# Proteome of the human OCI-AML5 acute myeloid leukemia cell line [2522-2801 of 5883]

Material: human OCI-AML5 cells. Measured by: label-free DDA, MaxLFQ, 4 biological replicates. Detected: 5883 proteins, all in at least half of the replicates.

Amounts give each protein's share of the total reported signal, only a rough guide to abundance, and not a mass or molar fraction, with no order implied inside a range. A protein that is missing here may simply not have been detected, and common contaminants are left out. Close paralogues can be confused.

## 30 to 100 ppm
symbol	protein_name
ABR	Active breakpoint cluster region-related protein
ACSF3	Malonate--CoA ligase ACSF3, mitochondrial
ADD2	Beta-adducin
AGFG1	Arf-GAP domain and FG repeat-containing protein 1
AKAP9	A-kinase anchor protein 9
APIP	Methylthioribulose-1-phosphate dehydratase
ARF5	ADP-ribosylation factor 5
ARFGAP1	ADP-ribosylation factor GTPase-activating protein 1
ARIH1	E3 ubiquitin-protein ligase ARIH1
ARRB1	Beta-arrestin-1
ASPSCR1	Tether containing UBX domain for GLUT4
ASS1	Argininosuccinate synthase
ATP6V1F	V-type proton ATPase subunit F
BMI1	Polycomb complex protein BMI-1
C8orf33	UPF0488 protein C8orf33
CARHSP1	Calcium-regulated heat-stable protein 1
CASP2	Caspase-2
CBR3	Carbonyl reductase [NADPH] 3
CCDC93	Coiled-coil domain-containing protein 93
CD48	CD48 antigen
CDC123	Translation initiation factor eIF2 assembly protein
CDK5RAP3	CDK5 regulatory subunit-associated protein 3
CHCHD2/CHCHD2P9	Coiled-coil-helix-coiled-coil-helix domain-containing protein 2
CHCHD4	Mitochondrial intermembrane space import and assembly protein 40
CHD1	Chromodomain-helicase-DNA-binding protein 1
CHD3	Chromodomain-helicase-DNA-binding protein 3
CHMP2A	Charged multivesicular body protein 2a
CIAO2B	Cytosolic iron-sulfur assembly component 2B
CIP2A	Protein CIP2A
CKAP2	Cytoskeleton-associated protein 2
CNOT3	CCR4-NOT transcription complex subunit 3
COA6	Cytochrome c oxidase assembly factor 6 homolog
COA7	Cytochrome c oxidase assembly factor 7
COPS8	COP9 signalosome complex subunit 8
COQ9	Ubiquinone biosynthesis protein COQ9, mitochondrial
CSNK1A1/CSNK1A1L	Casein kinase I isoform alpha
CTDSPL2	CTD small phosphatase-like protein 2
CUL4B	Cullin-4B
CUTA	Protein CutA
CWC15	Spliceosome-associated protein CWC15 homolog
CYBA	Cytochrome b-245 light chain
DCAF1	DDB1- and CUL4-associated factor 1
DCAF7	DDB1- and CUL4-associated factor 7
DDX41	Probable ATP-dependent RNA helicase DDX41
DHX37	Probable ATP-dependent RNA helicase DHX37
DHX8	ATP-dependent RNA helicase DHX8
DIS3L2	DIS3-like exonuclease 2
DUSP12	Dual specificity protein phosphatase 12
EBP	3-beta-hydroxysteroid-Delta(8),Delta(7)-isomerase
EDEM3	ER degradation-enhancing alpha-mannosidase-like protein 3
EGLN1	Egl nine homolog 1
EIF2AK2	Interferon-induced, double-stranded RNA-activated protein kinase
EIF2D	Eukaryotic translation initiation factor 2D
EIF4G3	Eukaryotic translation initiation factor 4 gamma 3
ERCC2	General transcription and DNA repair factor IIH helicase subunit XPD
EXOSC2	Exosome complex component RRP4
EXOSC3	Exosome complex component RRP40
EXOSC5	Exosome complex component RRP46
FADD	FAS-associated death domain protein
FADS2	Acyl-CoA 6-desaturase
FANCD2	Fanconi anemia group D2 protein
FBN2	Fibrillin-2
FES	Tyrosine-protein kinase Fes/Fps
FHL3	Four and a half LIM domains protein 3
FHOD1	FH1/FH2 domain-containing protein 1
FKBP11	Peptidyl-prolyl cis-trans isomerase FKBP11
FKBP2	Peptidyl-prolyl cis-trans isomerase FKBP2
FLAD1	FAD synthase
FLOT2	Flotillin-2
FLYWCH2	FLYWCH family member 2
FNBP1	Formin-binding protein 1
FOCAD	Focadhesin
GALNT1	Polypeptide N-acetylgalactosaminyltransferase 1
GLMN	Glomulin
GMDS	GDP-mannose 4,6 dehydratase
GNA13	Guanine nucleotide-binding protein subunit alpha-13
GNL3L	Guanine nucleotide-binding protein-like 3-like protein
GNPAT	Dihydroxyacetone phosphate acyltransferase
GOPC	Golgi-associated PDZ and coiled-coil motif-containing protein
GSK3B	Glycogen synthase kinase-3 beta
GTF3C2	General transcription factor 3C polypeptide 2
GTF3C5	General transcription factor 3C polypeptide 5
HACD3	Very-long-chain (3R)-3-hydroxyacyl-CoA dehydratase 3
HAGH	Hydroxyacylglutathione hydrolase, mitochondrial
HDHD2	Haloacid dehalogenase-like hydrolase domain-containing protein 2
HIBADH	3-hydroxyisobutyrate dehydrogenase, mitochondrial
HIRIP3	HIRA-interacting protein 3
HMGCS1	Hydroxymethylglutaryl-CoA synthase, cytoplasmic
HMMR	Hyaluronan mediated motility receptor
HOMER3	Homer protein homolog 3
HPDL	4-hydroxyphenylpyruvate dioxygenase-like protein
HSPBP1	Hsp70-binding protein 1
HTATIP2	Protein HTATIP2
IFI35	Interferon-induced 35 kDa protein
IGBP1	Immunoglobulin-binding protein 1
IKBIP	Inhibitor of nuclear factor kappa-B kinase-interacting protein
ILVBL	2-hydroxyacyl-CoA lyase 2
INTS4	Integrator complex subunit 4
INTS5	Integrator complex subunit 5
IPCEF1	Interactor protein for cytohesin exchange factors 1
IRAK3	Interleukin-1 receptor-associated kinase 3
IREB2	Iron-responsive element-binding protein 2
ISG15	Ubiquitin-like protein ISG15
IST1	IST1 homolog
ISY1	Pre-mRNA-splicing factor ISY1 homolog
IWS1	Protein IWS1 homolog
KEAP1	Kelch-like ECH-associated protein 1
KIFBP	KIF-binding protein
KMT2C	Histone-lysine N-methyltransferase 2C
LAIR1	Leukocyte-associated immunoglobulin-like receptor 1
LAMTOR3	Ragulator complex protein LAMTOR3
LEO1	RNA polymerase-associated protein LEO1
LIMD1	LIM domain-containing protein 1
LPXN	Leupaxin
LRRC8C	Volume-regulated anion channel subunit LRRC8C
LTV1	Protein LTV1 homolog
LUZP1	Leucine zipper protein 1
MAK16	Protein MAK16 homolog
MAP7D1	MAP7 domain-containing protein 1
MCFD2	Multiple coagulation factor deficiency protein 2
MED1	Mediator of RNA polymerase II transcription subunit 1
MICOS13	MICOS complex subunit MIC13
MLKL	Mixed lineage kinase domain-like protein
MMUT	Methylmalonyl-CoA mutase, mitochondrial
MORF4L1	Mortality factor 4-like protein 1
MOV10	Helicase MOV-10
MPI	Mannose-6-phosphate isomerase
MRPL11	Large ribosomal subunit protein uL11m
MRPL17	Large ribosomal subunit protein bL17m
MRPL4	Large ribosomal subunit protein uL4m
MRPL43	Large ribosomal subunit protein mL43
MRPL49	Large ribosomal subunit protein mL49
MRPS18A	Large ribosomal subunit protein mL66
MRPS18B	Small ribosomal subunit protein mS40
MRPS26	Small ribosomal subunit protein mS26
MTR	Methionine synthase
MTX2	Metaxin-2
NAA25	N-alpha-acetyltransferase 25, NatB auxiliary subunit
NADK2	NAD kinase 2, mitochondrial
NBN	Nibrin
NCAPD3	Condensin-2 complex subunit D3
NDUFAF4	NADH dehydrogenase [ubiquinone] 1 alpha subcomplex assembly factor 4
NDUFB4	NADH dehydrogenase [ubiquinone] 1 beta subcomplex subunit 4
NDUFB7	NADH dehydrogenase [ubiquinone] 1 beta subcomplex subunit 7
NDUFS4	NADH dehydrogenase [ubiquinone] iron-sulfur protein 4, mitochondrial
NELFCD	Negative elongation factor C/D
NENF	Neudesin
NOL10	Nucleolar protein 10
NOL7	U3 small nucleolar RNA-associated protein NOL7
NOL9	Polynucleotide 5'-hydroxyl-kinase NOL9
NOP9	Nucleolar protein 9
NPC1	NPC intracellular cholesterol transporter 1
NRBP1	Nuclear receptor-binding protein
NSD3	Histone-lysine N-methyltransferase NSD3
NSDHL	Sterol-4-alpha-carboxylate 3-dehydrogenase, decarboxylating
NUDCD2	NudC domain-containing protein 2
NUP37	Nucleoporin Nup37
NUSAP1	Nucleolar and spindle-associated protein 1
OVCA2	Esterase OVCA2
PAK1IP1	p21-activated protein kinase-interacting protein 1
PALS2	Protein PALS2
PAXX	Protein PAXX
PC	Pyruvate carboxylase, mitochondrial
PCF11	Pre-mRNA cleavage complex 2 protein Pcf11
PCID2	PCI domain-containing protein 2
PEX14	Peroxisomal membrane protein PEX14
PHIP	PH-interacting protein
PHKB	Phosphorylase b kinase regulatory subunit beta
PHRF1	PHD and RING finger domain-containing protein 1
PIGS	GPI-anchor transamidase component PIGS
PIK3AP1	Phosphoinositide 3-kinase adapter protein 1
PIN4	Peptidyl-prolyl cis-trans isomerase NIMA-interacting 4
PLBD2	Putative phospholipase B-like 2
PLOD1	Procollagen-lysine,2-oxoglutarate 5-dioxygenase 1
POLA2	DNA polymerase alpha subunit B
POLR1D	DNA-directed RNA polymerases I and III subunit RPAC2
POLR1G	DNA-directed RNA polymerase I subunit RPA34
PPIL2	RING-type E3 ubiquitin-protein ligase PPIL2
PPP1CB	Serine/threonine-protein phosphatase PP1-beta catalytic subunit
PPP1CC	Serine/threonine-protein phosphatase PP1-gamma catalytic subunit
PPP1R14B	Protein phosphatase 1 regulatory subunit 14B
PPP2R1B	Serine/threonine-protein phosphatase 2A 65 kDa regulatory subunit A beta isoform
PPP4C	Serine/threonine-protein phosphatase 4 catalytic subunit
PPWD1	Peptidylprolyl isomerase domain and WD repeat-containing protein 1
PQBP1	Polyglutamine-binding protein 1
PRCC	Proline-rich protein PRCC
PRKAG1	5'-AMP-activated protein kinase subunit gamma-1
PRPF38B	Pre-mRNA-splicing factor 38B
PSMG1	Proteasome assembly chaperone 1
PSMG2	Proteasome assembly chaperone 2
PTDSS1	Phosphatidylserine synthase 1
PYCR1	Pyrroline-5-carboxylate reductase 1, mitochondrial
PYCR3	Pyrroline-5-carboxylate reductase 3
RAB18	Ras-related protein Rab-18
RAB21	Ras-related protein Rab-21
RAB34	Ras-related protein Rab-34
RAB4A	Ras-related protein Rab-4A
RABL6	Rab-like protein 6
RANBP9	Ran-binding protein 9
RASA3	Ras GTPase-activating protein 3
RASSF2	Ras association domain-containing protein 2
RBM12B	RNA-binding protein 12B
RBM42	RNA-binding protein 42
REEP6	Receptor expression-enhancing protein 6
REXO2	Oligoribonuclease, mitochondrial
RHEB	GTP-binding protein Rheb
RIC8A	Chaperone Ric-8A
RNF2	E3 ubiquitin-protein ligase RING2
RPE	Ribulose-phosphate 3-epimerase
RRP7A	Ribosomal RNA-processing protein 7 homolog A
RRP8	Ribosomal RNA-processing protein 8
RSF1	Remodeling and spacing factor 1
RTF2	Replication termination factor 2
RUNX1	Runt-related transcription factor 1
SAAL1	Protein SAAL1
SAR1B	Small COPII coat GTPase SAR1B
SBDS	Ribosome maturation protein SBDS
SCO1	Protein SCO1 homolog, mitochondrial
SCO2	Protein SCO2 homolog, mitochondrial
SCPEP1	Retinoid-inducible serine carboxypeptidase
SEC24A	Protein transport protein Sec24A
SEC61B	Protein transport protein Sec61 subunit beta
SERF2	Small EDRK-rich factor 2
SKIC2	Superkiller complex protein 2
SLC27A2	Long-chain fatty acid transport protein 2
SLC29A1	Equilibrative nucleoside transporter 1
SLC38A10	Solute carrier family 38 member 10
SLC44A1	Choline transporter-like protein 1
SMAD3	Mothers against decapentaplegic homolog 3
SNAP29	Synaptosomal-associated protein 29
SNF8	Vacuolar-sorting protein SNF8
SORT1	Sortilin
SPAG7	Sperm-associated antigen 7
SPG21	Maspardin
SRGN	Serglycin
STAMBP	STAM-binding protein
STAU1	Double-stranded RNA-binding protein Staufen homolog 1
STXBP3	Syntaxin-binding protein 3
SUPV3L1	ATP-dependent RNA helicase SUPV3L1, mitochondrial
SYNE1	Nesprin-1
TBC1D9B	TBC1 domain family member 9B
TERF2	Telomeric repeat-binding factor 2
TGOLN2	Trans-Golgi network integral membrane protein 2
THOC6	THO complex subunit 6
THOC7	THO complex subunit 7
TIMM10	Mitochondrial import inner membrane translocase subunit Tim10
TM9SF4	Transmembrane 9 superfamily member 4
TMA16	Translation machinery-associated protein 16
TMX2	Thioredoxin-related transmembrane protein 2
TP53RK	EKC/KEOPS complex subunit TP53RK
TRIM33	E3 ubiquitin-protein ligase TRIM33
TRMT6	tRNA (adenine(58)-N(1))-methyltransferase non-catalytic subunit TRM6
TSG101	Tumor susceptibility gene 101 protein
TTC27	Tetratricopeptide repeat protein 27
TXLNG	Gamma-taxilin
UAP1L1	UDP-N-acetylhexosamine pyrophosphorylase-like protein 1
UBE2E2	Ubiquitin-conjugating enzyme E2 E2
UBE2G1	Ubiquitin-conjugating enzyme E2 G1
UBE2S	Ubiquitin-conjugating enzyme E2 S
UBE2V2	Ubiquitin-conjugating enzyme E2 variant 2
UBL4A	Ubiquitin-like protein 4A
UBXN4	UBX domain-containing protein 4
URB2	Unhealthy ribosome biogenesis protein 2 homolog
USP19	Ubiquitin carboxyl-terminal hydrolase 19
VPS11	Vacuolar protein sorting-associated protein 11 homolog
VPS18	Vacuolar protein sorting-associated protein 18 homolog
VPS25	Vacuolar protein-sorting-associated protein 25
VPS33A	Vacuolar protein sorting-associated protein 33A
VPS33B	Vacuolar protein sorting-associated protein 33B
WAC	WW domain-containing adapter protein with coiled-coil
WASF2	Actin-binding protein WASF2
WDR55	WD repeat-containing protein 55
WDR70	WD repeat-containing protein 70
WRN	Bifunctional 3'-5' exonuclease/ATP-dependent helicase WRN
WTAP	Pre-mRNA-splicing regulator WTAP
YARS2	Tyrosine--tRNA ligase, mitochondrial
YKT6	Synaptobrevin homolog YKT6
YTHDC1	YTH domain-containing protein 1
ZNF512	Zinc finger protein 512
ZZEF1	Zinc finger ZZ-type and EF-hand domain-containing protein 1